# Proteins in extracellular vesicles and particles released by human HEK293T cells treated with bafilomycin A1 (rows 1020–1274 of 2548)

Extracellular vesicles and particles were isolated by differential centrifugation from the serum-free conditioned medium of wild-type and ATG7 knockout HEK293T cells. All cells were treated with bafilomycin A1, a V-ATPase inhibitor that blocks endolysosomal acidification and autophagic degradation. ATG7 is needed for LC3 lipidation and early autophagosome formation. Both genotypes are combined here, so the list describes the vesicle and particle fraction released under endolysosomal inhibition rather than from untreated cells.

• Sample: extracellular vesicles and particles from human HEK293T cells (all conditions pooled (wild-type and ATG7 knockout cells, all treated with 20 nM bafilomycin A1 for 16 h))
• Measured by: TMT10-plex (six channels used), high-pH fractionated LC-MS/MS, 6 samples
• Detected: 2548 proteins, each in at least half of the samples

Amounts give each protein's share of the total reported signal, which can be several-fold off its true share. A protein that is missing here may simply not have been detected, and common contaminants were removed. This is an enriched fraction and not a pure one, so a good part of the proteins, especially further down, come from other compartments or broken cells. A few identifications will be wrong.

| symbol | abundance (%) | usual location |
| --- | --- | --- |
| CKMT1A | 0.022 | mitochondrion |
| MXRA8 | 0.022 | cell membrane and cell junction |
| COL6A1 | 0.022 | secreted and extracellular space |
| RPL29 | 0.022 | cytoplasm |
| NSF | 0.022 | cytoplasm |
| SRSF3 | 0.022 | nucleus and cytoplasm |
| PLEKHH3 | 0.022 |  |
| MVB12A | 0.022 | cytoplasm and nucleus |
| MAN2B1 | 0.022 | lysosome |
| ADGRA3 | 0.021 | membrane |
| ATG101 | 0.021 | cytoplasm and preautophagosomal structure |
| PLXDC2 | 0.021 | membrane |
| RPF2 | 0.021 | nucleus and nucleolus |
| RAB22A | 0.021 | endosome membrane and cell membrane |
| SLC38A10 | 0.021 | membrane |
| BNIP3 | 0.021 | mitochondrion |
| GP1BB | 0.021 | membrane |
| EIF3E | 0.021 | cytoplasm and nucleus |
| VTA1 | 0.021 | cytoplasm and endosome membrane |
| ADAMTS3 | 0.021 | secreted and extracellular space |
| FZD1 | 0.021 | cell membrane |
| SARS1 | 0.021 | cytoplasm and nucleus |
| TEX264 | 0.021 | endoplasmic reticulum and cytoplasmic vesicle |
| TM9SF1 | 0.021 | lysosome and cytoplasmic vesicle |
| TMEM106C | 0.021 | endoplasmic reticulum and membrane |
| SRP54 | 0.021 | nucleus and cytoplasm |
| CASK | 0.021 | nucleus and cytoplasm |
| MAN1B1 | 0.021 | endoplasmic reticulum |
| SNX5 | 0.021 | endosome and early endosome |
| BET1L | 0.021 | Golgi |
| PIK3R1 | 0.021 |  |
| DHX9 | 0.021 | nucleus and nucleoplasm |
| NACA | 0.021 | cytoplasm and nucleus |
| TMED3 | 0.021 | endoplasmic reticulum and Golgi |
| NAA15 | 0.021 | cytoplasm and nucleus |
| DNAJB6 | 0.021 | cytoplasm and perinuclear region |
| IPO5 | 0.021 | cytoplasm and nucleus |
| KCTD12 | 0.021 | presynaptic cell membrane and postsynaptic cell membrane |
| ADGRG6 | 0.021 | cell membrane |
| MSN | 0.021 | cell membrane and cytoplasm |
| ATG3 | 0.021 | cytoplasm |
| CAV1 | 0.021 | Golgi and cell membrane |
| CLSTN1 | 0.021 | postsynaptic cell membrane and endoplasmic reticulum |
| STX3 | 0.02 | apical cell membrane and nucleus |
| WDR11 | 0.02 | cytoplasm and cytoskeleton |
| NTN1 | 0.02 | secreted and cytoplasm |
| KIAA1549 | 0.02 | membrane and cell projection |
| VAPA | 0.02 | endoplasmic reticulum and cell membrane |
| SLC9A6 | 0.02 | endosome membrane and recycling endosome membrane |
| ILK | 0.02 | cell junction and focal adhesion |
| RALB | 0.02 | cell membrane and midbody |
| PSMD3 | 0.02 |  |
| EPS15 | 0.02 | cytoplasm and cell membrane |
| SLC7A5 | 0.02 | apical cell membrane and cell membrane |
| HSPA4L | 0.02 | cytoplasm and nucleus |
| TKT | 0.02 |  |
| FERMT3 | 0.02 | cell projection and podosome |
| CHMP1B | 0.02 | cytoplasm and cytosol |
| GLIPR2 | 0.02 | Golgi |
| CLINT1 | 0.02 | cytoplasm and perinuclear region |
| CTDSP2 | 0.02 | nucleus |
| TNFRSF1A | 0.02 | cell membrane and Golgi |
| HINT1 | 0.02 | cytoplasm and nucleus |
| F2R | 0.02 | cell membrane |
| SLC5A3 | 0.019 | apical cell membrane and basolateral cell membrane |
| PDCD6 | 0.019 | endoplasmic reticulum and cytoplasmic vesicle |
| AP2A1 | 0.019 | cell membrane and membrane |
| LRRC57 | 0.019 | membrane |
| SLC31A1 | 0.019 | cell membrane and early endosome membrane |
| SVIP | 0.019 | membrane and smooth endoplasmic reticulum membrane |
| HEBP2 | 0.019 | cytoplasm and mitochondrion |
| SOD1 | 0.019 | cytoplasm and nucleus |
| SUPT16H | 0.019 | nucleus and chromosome |
| AXIN1 | 0.019 | cytoplasm and nucleus |
| ADCY9 | 0.019 | cell membrane |
| NHP2 | 0.019 | nucleus and nucleolus |
| EPB41L3 | 0.019 | cytoplasm and cytoskeleton |
| ULK1 | 0.019 | cytoplasm and cytosol |
| F2RL1 | 0.019 | cell membrane |
| SIL1 | 0.019 | endoplasmic reticulum |
| SCCPDH | 0.019 |  |
| UBE2K | 0.019 | cytoplasm |
| TGFBR3 | 0.019 | cell membrane and secreted |
| CSK | 0.019 | cytoplasm and cell membrane |
| PTPRM | 0.019 | cell membrane |
| AFDN | 0.019 | cell junction and adherens junction |
| TMEM161A | 0.019 | membrane |
| YKT6 | 0.019 | cytoplasm and cytosol |
| RPS25 | 0.019 | cytoplasm |
| C1orf198 | 0.019 | cytoplasm |
| SLC6A8 | 0.019 | cell membrane and apical cell membrane |
| NCR3LG1 | 0.019 | cell membrane |
| MAP4K4 | 0.019 | cytoplasm |
| RAB13 | 0.019 | cell membrane and cytoplasmic vesicle membrane |
| ESD | 0.019 | cytoplasm and cytoplasmic vesicle |
| SLC6A9 | 0.019 | cell membrane |
| IL10RB | 0.019 | membrane |
| PSMC3 | 0.019 | cytoplasm and nucleus |
| LTBP1 | 0.018 | secreted and extracellular space |
| SH3GL1/SH3GL2 | 0.018 | cytoplasm and early endosome membrane |
| DSE | 0.018 | endoplasmic reticulum and Golgi |
| ACBD3 | 0.018 | Golgi and mitochondrion |
| OPA1 | 0.018 | mitochondrion |
| TPBG | 0.018 | cell membrane |
| ADH5 | 0.018 | cytoplasm |
| NPDC1 | 0.018 | membrane |
| SLC23A2 | 0.018 | cell membrane |
| FAM174B | 0.018 | cell membrane and Golgi |
| NPC2 | 0.018 | secreted and endoplasmic reticulum |
| ACAT2 | 0.018 | cytoplasm and cytosol |
| TYRO3 | 0.018 | cell membrane |
| YBX1 | 0.018 | cytoplasm and nucleus |
| RSL1D1 | 0.018 | nucleus and nucleolus |
| HGFAC | 0.018 | secreted |
| CA2 | 0.018 | cytoplasm and cell membrane |
| ROR2 | 0.018 | cell membrane |
| ADSL | 0.018 |  |
| ABHD17A | 0.018 | cell membrane and endosome membrane |
| KIAA2013 | 0.018 | membrane |
| PAM | 0.018 | cytoplasmic vesicle and secretory vesicle membrane |
| SYAP1 | 0.018 | cytoplasm and perinuclear region |
| CBS | 0.018 | cytoplasm and nucleus |
| TSPO | 0.018 | mitochondrion |
| SCRIB | 0.018 | cell membrane and cell junction |
| DCBLD1 | 0.018 | membrane |
| PELI2 | 0.018 |  |
| COL14A1 | 0.018 | secreted and extracellular space |
| UBL3 | 0.018 | cell membrane |
| SKP1 | 0.018 |  |
| HSD17B12 | 0.018 | endoplasmic reticulum |
| IPO4 | 0.018 | cytoplasm and nucleus |
| GLCE | 0.018 | Golgi |
| SYNGR2 | 0.018 | cytoplasmic vesicle membrane and cytoplasmic vesicle |
| CACNA2D1 | 0.018 | membrane and cell membrane |
| SF3B3 | 0.018 | nucleus |
| GPR50 | 0.018 | cell membrane and postsynaptic density |
| GNG12 | 0.018 | cell membrane |
| ILF2 | 0.018 | nucleus and nucleolus |
| DEK | 0.017 | nucleus |
| PLOD2 | 0.017 | rough endoplasmic reticulum membrane |
| IRGQ | 0.017 | lysosome and cytoplasmic vesicle |
| PSMB1 | 0.017 | cytoplasm and nucleus |
| GIPC1 | 0.017 | cytoplasm and membrane |
| ATP5F1A | 0.017 | mitochondrion and cell membrane |
| TTC1 | 0.017 |  |
| SYP | 0.017 | cytoplasmic vesicle and secretory vesicle |
| IGFBP2 | 0.017 | secreted |
| DCBLD2 | 0.017 | membrane |
| NUDT5 | 0.017 | nucleus |
| PRRC1 | 0.017 | Golgi and cytoplasm |
| SNX3 | 0.017 | early endosome and cytoplasmic vesicle |
| THOC3 | 0.017 | nucleus |
| HNRNPH1 | 0.017 | nucleus and nucleoplasm |
| ERFE | 0.017 | secreted |
| SRP68 | 0.017 | cytoplasm and nucleus |
| PTP4A1 | 0.017 | cell membrane and early endosome |
| SNRPN/SNRPB | 0.017 | nucleus |
| NAF1 | 0.017 | cytoplasm and nucleus |
| NCKAP1 | 0.017 | cell membrane and cell projection |
| MIF | 0.017 | secreted and cytoplasm |
| ADSS2 | 0.017 | cytoplasm and mitochondrion |
| DDX18 | 0.017 | nucleus and nucleolus |
| LIN7C/LIN7A | 0.017 | cell membrane and basolateral cell membrane |
| PCNX3 | 0.017 | membrane |
| STRAP | 0.017 | cytoplasm and nucleus |
| SEPTIN7 | 0.017 | cytoplasm and chromosome |
| CHPF | 0.017 | Golgi and cytoplasm |
| SLC20A2 | 0.017 | cell membrane and apical cell membrane |
| GPR155 | 0.017 | lysosome |
| EIF3C/EIF3CL | 0.017 | cytoplasm |
| NCS1 | 0.017 | Golgi and postsynaptic density |
| COL4A2 | 0.017 | secreted and extracellular space |
| DGCR2 | 0.017 | membrane |
| RAB5B | 0.017 | cell membrane and early endosome membrane |
| UST | 0.017 | Golgi |
| WNT5A | 0.017 | secreted and extracellular space |
| ABCB6 | 0.017 | cell membrane and mitochondrion |
| SMURF2 | 0.017 | nucleus and cytoplasm |
| TYK2 | 0.017 |  |
| H1-2 | 0.017 | nucleus and chromosome |
| PDXDC1 | 0.017 |  |
| CTSA | 0.017 | lysosome |
| TMEM181 | 0.017 | membrane |
| SEC23IP | 0.017 | cytoplasmic vesicle and copii-coated vesicle membrane |
| PDE9A | 0.017 | cell projection and ruffle membrane |
| SUMO2/SUMO4/SUMO3 | 0.016 | nucleus and pml body |
| CBR1 | 0.016 | cytoplasm |
| BCAM | 0.016 | cell membrane |
| ACTR2 | 0.016 | cytoplasm and cytoskeleton |
| CAD | 0.016 | cytoplasm and nucleus |
| CAPN5 | 0.016 |  |
| FAM171B | 0.016 | cytoplasmic granule and membrane |
| DYNLL1 | 0.016 | cytoplasm and cytoskeleton |
| SPPL2A | 0.016 | late endosome membrane and lysosome |
| EXT1 | 0.016 | Golgi and endoplasmic reticulum |
| DHX15 | 0.016 | nucleus and nucleolus |
| TMX1 | 0.016 | endoplasmic reticulum and mitochondrion |
| IGFBP5 | 0.016 | secreted and cytoplasm |
| SRSF5 | 0.016 | nucleus |
| TNFRSF10D | 0.016 | membrane |
| PALS2 | 0.016 | membrane |
| NAGPA | 0.016 | Golgi |
| TRIM28 | 0.016 | nucleus |
| PTPN11 | 0.016 | cytoplasm and nucleus |
| YBX3 | 0.016 | cytoplasm and nucleus |
| RNF167 | 0.016 | lysosome and endosome membrane |
| FZD5 | 0.016 | cell membrane and Golgi |
| B3GALT6 | 0.016 | Golgi |
| CHIA | 0.016 | secreted and cytoplasm |
| H1-10 | 0.016 | nucleus and chromosome |
| CAPNS1 | 0.016 | cytoplasm and cell membrane |
| AZI2 | 0.016 | cytoplasm |
| UBA2 | 0.016 | cytoplasm and nucleus |
| FAM168A | 0.016 |  |
| PRCP | 0.016 | lysosome |
| RPS23 | 0.016 | cytoplasm and cytosol |
| PRPS2 | 0.016 |  |
| DSTN | 0.016 |  |
| LARP1 | 0.016 | cytoplasm and cytoplasmic granule |
| LRRC8E | 0.016 | cell membrane and endoplasmic reticulum |
| CD40 | 0.016 | cell membrane and secreted |
| DIS3 | 0.016 | cytoplasm and nucleus |
| SRSF1 | 0.016 | cytoplasm and nucleus |
| NISCH | 0.016 | cell membrane and cytoplasm |
| DKC1 | 0.016 | nucleus and nucleolus |
| DLL1 | 0.015 | apical cell membrane and cell junction |
| CNTNAP2 | 0.015 | membrane and cell projection |
| GNB4 | 0.015 |  |
| EIF3L | 0.015 | cytoplasm |
| CAPZB | 0.015 | cytoplasm and cytoskeleton |
| GPR108 | 0.015 | Golgi |
| USP14 | 0.015 | cytoplasm and cell membrane |
| ZYX | 0.015 | cytoplasm and cytoskeleton |
| MITD1 | 0.015 | late endosome membrane and midbody |
| DIPK1B | 0.015 | endoplasmic reticulum |
| HNRNPUL2 | 0.015 | nucleus |
| SUSD5 | 0.015 | membrane |
| CD302 | 0.015 | membrane and cell projection |
| LIX1L | 0.015 |  |
| P3H1 | 0.015 | endoplasmic reticulum and secreted |
| COCH | 0.015 | secreted and extracellular space |
| PWP1 | 0.015 | nucleus and nucleolus |
| KLRG2 | 0.015 | membrane |
| STX2 | 0.015 | membrane |
| LINGO1 | 0.015 | cell membrane |
| MCM6 | 0.015 | nucleus and chromosome |
| MMP16 | 0.015 | cell membrane and secreted |
| SNRPD1 | 0.015 | cytoplasm and cytosol |
| EIF3H | 0.015 | cytoplasm |
| ST6GAL1 | 0.015 | Golgi and secreted |
| LTBR | 0.015 | membrane |
| PPIL1 | 0.015 | nucleus |
| SYNCRIP | 0.015 | cytoplasm and microsome |
| SPAST | 0.015 | membrane and endoplasmic reticulum |
| BACE1 | 0.015 | cell membrane and Golgi |